## actn4.S (Actinin alpha 4 S homeolog isoform X2), Xenopus laevis

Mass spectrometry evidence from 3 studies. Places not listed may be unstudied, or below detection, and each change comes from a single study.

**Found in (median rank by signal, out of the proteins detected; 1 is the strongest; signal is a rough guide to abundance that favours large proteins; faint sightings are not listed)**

animal cap blastomeres: rank 140 of 740 (1 study)
oocytes: rank 2200 of 5100 (1 study)

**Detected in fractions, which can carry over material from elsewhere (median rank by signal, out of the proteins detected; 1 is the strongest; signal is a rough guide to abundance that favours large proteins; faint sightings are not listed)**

egg extract, chromatin: rank 55 of 460 (1 study)